**ptges3a, Prostaglandin E synthase 3, Danio rerio**

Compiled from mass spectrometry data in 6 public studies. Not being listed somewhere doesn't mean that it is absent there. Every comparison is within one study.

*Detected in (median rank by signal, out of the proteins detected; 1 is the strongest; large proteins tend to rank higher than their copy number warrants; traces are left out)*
- endothelial cells: #1000 of 2000 (1 study)
- sperm: #1700 of 4700 (1 study)
- larval trunk: #2300 of 6800 (1 study)
- eye: #1600 of 2700 (1 study)
- ventricle: #3000 of 5000 (1 study)
- PAC2 cells: #3500 of 6400 (1 study)
- atrium: #3200 of 5300 (1 study)